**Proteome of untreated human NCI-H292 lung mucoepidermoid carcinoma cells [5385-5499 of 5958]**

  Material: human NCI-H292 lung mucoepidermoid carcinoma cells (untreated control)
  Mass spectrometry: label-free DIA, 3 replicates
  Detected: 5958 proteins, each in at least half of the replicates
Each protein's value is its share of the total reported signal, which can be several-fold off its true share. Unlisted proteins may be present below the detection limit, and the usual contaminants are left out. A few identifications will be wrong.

5385. MTG2 – Mitochondrial ribosome-associated GTPase 2: 8.9 ppm
5386. GPR180 – Integral membrane protein GPR180: 8.9 ppm
5387. RAPGEF6 – Rap guanine nucleotide exchange factor 6: 8.9 ppm
5388. GRPEL2 – GrpE protein homolog 2, mitochondrial: 8.9 ppm
5389. ZMYM1 – Zinc finger MYM-type protein 1: 8.9 ppm
5390. DCAF10 – DDB1- and CUL4-associated factor 10: 8.9 ppm
5391. BCL7C – B-cell CLL/lymphoma 7 protein family member C: 8.8 ppm
5392. MUC16 – Mucin-16: 8.8 ppm
5393. NOPCHAP1 – NOP protein chaperone 1: 8.8 ppm
5394. PIP4K2A – Phosphatidylinositol 5-phosphate 4-kinase type-2 alpha: 8.8 ppm
5395. NCBP2AS2 – Protein NCBP2AS2: 8.8 ppm
5396. FIGNL1 – Fidgetin-like protein 1: 8.8 ppm
5397. OSBP2 – Oxysterol-binding protein 2: 8.8 ppm
5398. KCNAB2 – Voltage-gated potassium channel subunit beta-2: 8.8 ppm
5399. MARF1 – Meiosis regulator and mRNA stability factor 1: 8.8 ppm
5400. PWWP2B – PWWP domain-containing protein 2B: 8.8 ppm
5401. COA6 – Cytochrome c oxidase assembly factor 6 homolog: 8.7 ppm
5402. TCEAL4 – Transcription elongation factor A protein-like 4: 8.7 ppm
5403. PIAS1 – E3 SUMO-protein ligase PIAS1: 8.7 ppm
5404. IFIH1 – Interferon-induced helicase C domain-containing protein 1: 8.7 ppm
5405. RNF169 – E3 ubiquitin-protein ligase RNF169: 8.7 ppm
5406. SLC25A40 – Mitochondrial glutathione transporter SLC25A40: 8.7 ppm
5407. PSMG4 – Proteasome assembly chaperone 4: 8.7 ppm
5408. POLG – DNA polymerase subunit gamma-1: 8.7 ppm
5409. HPS5 – BLOC-2 complex member HPS5: 8.7 ppm
5410. UBQLN1 – Ubiquilin-1: 8.7 ppm
5411. COMMD9 – COMM domain-containing protein 9: 8.7 ppm
5412. ABHD17B – Alpha/beta hydrolase domain-containing protein 17B: 8.7 ppm
5413. CSTF2/CSTF2T – Cleavage stimulation factor subunit 2: 8.7 ppm
5414. VGLL1 – Transcription cofactor vestigial-like protein 1: 8.6 ppm
5415. AKTIP – AKT-interacting protein: 8.6 ppm
5416. SLC30A5 – Proton-coupled zinc antiporter SLC30A5: 8.6 ppm
5417. AMOTL2 – Angiomotin-like protein 2: 8.6 ppm
5418. FSIP2 – Fibrous sheath-interacting protein 2: 8.6 ppm, found in 2 of 3
5419. POLE – DNA polymerase epsilon catalytic subunit A: 8.6 ppm
5420. GPATCH1 – G patch domain-containing protein 1: 8.5 ppm
5421. RAB4B – Ras-related protein Rab-4B: 8.5 ppm
5422. SIK1 – Serine/threonine-protein kinase SIK1: 8.5 ppm
5423. ENPP4 – Bis(5'-adenosyl)-triphosphatase ENPP4: 8.5 ppm
5424. KCTD10 – BTB/POZ domain-containing adapter for CUL3-mediated RhoA degradation protein 3: 8.5 ppm
5425. ORC5 – Origin recognition complex subunit 5: 8.5 ppm
5426. BCAS3 – BCAS3 microtubule associated cell migration factor: 8.5 ppm
5427. MPP1 – 55 kDa erythrocyte membrane protein: 8.5 ppm
5428. PBX1 – Pre-B-cell leukemia transcription factor 1: 8.5 ppm
5429. PHACTR4 – Phosphatase and actin regulator 4: 8.5 ppm
5430. PLPP6 – Polyisoprenoid diphosphate/phosphate phosphohydrolase PLPP6: 8.5 ppm
5431. CHPT1 – Cholinephosphotransferase 1: 8.5 ppm
5432. HMGN2 – Non-histone chromosomal protein HMG-17: 8.5 ppm
5433. TOM1L2 – TOM1-like protein 2: 8.5 ppm
5434. DYSF – Dysferlin: 8.5 ppm
5435. ASB9 – Ankyrin repeat and SOCS box protein 9: 8.4 ppm
5436. ARHGAP10 – Rho GTPase-activating protein 10: 8.4 ppm
5437. MYO19 – Unconventional myosin-XIX: 8.4 ppm
5438. FAM234A – Protein FAM234A: 8.4 ppm
5439. FSTL1 – Follistatin-related protein 1: 8.4 ppm
5440. STRADA – STE20-related kinase adapter protein alpha: 8.4 ppm
5441. PDZD8 – PDZ domain-containing protein 8: 8.4 ppm
5442. MCAT – Malonyl-CoA-acyl carrier protein transacylase, mitochondrial: 8.4 ppm
5443. TTC33 – Tetratricopeptide repeat protein 33: 8.4 ppm
5444. RIOK1 – Serine/threonine-protein kinase RIO1: 8.3 ppm
5445. NME7 – Nucleoside diphosphate kinase homolog 7: 8.3 ppm
5446. CPTP – Ceramide-1-phosphate transfer protein: 8.3 ppm
5447. ANKRD22 – Ankyrin repeat domain-containing protein 22: 8.3 ppm
5448. ETNK1 – Ethanolamine kinase 1: 8.3 ppm
5449. ICMT – Protein-S-isoprenylcysteine O-methyltransferase: 8.3 ppm
5450. CHP1 – Calcineurin B homologous protein 1: 8.3 ppm
5451. TTI2 – TELO2-interacting protein 2: 8.3 ppm
5452. SMG1 – Serine/threonine-protein kinase SMG1: 8.3 ppm
5453. ANKRD54 – Ankyrin repeat domain-containing protein 54: 8.2 ppm
5454. SIL1 – Nucleotide exchange factor SIL1: 8.2 ppm
5455. TTYH3 – Protein tweety homolog 3: 8.2 ppm
5456. RCHY1 – RING finger and CHY zinc finger domain-containing protein 1: 8.2 ppm
5457. GSTZ1 – Maleylacetoacetate isomerase: 8.2 ppm
5458. RARG – Retinoic acid receptor gamma: 8.2 ppm
5459. ACTR8 – Actin-related protein 8: 8.2 ppm
5460. TBC1D2B – TBC1 domain family member 2B: 8.2 ppm
5461. SYNPO – Synaptopodin: 8.2 ppm
5462. NFYB – Nuclear transcription factor Y subunit beta: 8.2 ppm
5463. GGA2 – ADP-ribosylation factor-binding protein GGA2: 8.2 ppm
5464. NDOR1 – NADPH-dependent diflavin oxidoreductase 1: 8.2 ppm
5465. TEFM – Transcription elongation factor, mitochondrial: 8.1 ppm
5466. USF2 – Upstream stimulatory factor 2: 8.1 ppm
5467. TRAPPC2L – Trafficking protein particle complex subunit 2-like protein: 8.1 ppm, found in 2 of 3
5468. NFU1 – NFU1 iron-sulfur cluster scaffold homolog, mitochondrial: 8.1 ppm
5469. XPC – DNA repair protein complementing XP-C cells: 8.1 ppm
5470. OGFOD2 – 2-oxoglutarate and iron-dependent oxygenase domain-containing protein 2: 8.1 ppm
5471. UNK – RING finger protein unkempt homolog: 8.1 ppm
5472. UBR3 – E3 ubiquitin-protein ligase UBR3: 8.1 ppm
5473. IQSEC1 – IQ motif and SEC7 domain-containing protein 1: 8.1 ppm
5474. SIN3B – Paired amphipathic helix protein Sin3b: 8.1 ppm
5475. BPTF – Nucleosome-remodeling factor subunit BPTF: 8.1 ppm
5476. PGS1 – CDP-diacylglycerol--glycerol-3-phosphate 3-phosphatidyltransferase, mitochondrial: 8.1 ppm
5477. TP53 – Cellular tumor antigen p53: 8.1 ppm
5478. MTSS2 – Protein MTSS 2: 8 ppm
5479. GPAT3 – Glycerol-3-phosphate acyltransferase 3: 8 ppm
5480. TPST2 – Protein-tyrosine sulfotransferase 2: 8 ppm
5481. MTERF4 – Transcription termination factor 4, mitochondrial: 8 ppm
5482. OIP5 – Protein Mis18-beta: 8 ppm
5483. RCOR3/RCOR1 – REST corepressor 3: 8 ppm
5484. DENND2D – DENN domain-containing protein 2D: 8 ppm
5485. NOTCH3 – Neurogenic locus notch homolog protein 3: 8 ppm
5486. USP3 – Ubiquitin carboxyl-terminal hydrolase 3: 8 ppm
5487. LATS1 – Serine/threonine-protein kinase LATS1: 8 ppm
5488. ACTR5 – Actin-related protein 5: 8 ppm
5489. TSC22D4 – TSC22 domain family protein 4: 8 ppm
5490. USP25 – Ubiquitin carboxyl-terminal hydrolase 25: 8 ppm
5491. MRTFA – Myocardin-related transcription factor A: 7.9 ppm
5492. NUDT2 – Bis(5'-nucleosyl)-tetraphosphatase [asymmetrical]: 7.9 ppm
5493. SACS – Sacsin: 7.9 ppm
5494. CEP350 – Centrosome-associated protein 350: 7.9 ppm
5495. HAUS6 – HAUS augmin-like complex subunit 6: 7.8 ppm
5496. NDUFAF5 – Arginine-hydroxylase NDUFAF5, mitochondrial: 7.8 ppm
5497. PPP6R2 – Serine/threonine-protein phosphatase 6 regulatory subunit 2: 7.8 ppm
5498. LIN9 – Protein lin-9 homolog: 7.8 ppm
5499. FADS2 – Acyl-CoA 6-desaturase: 7.8 ppm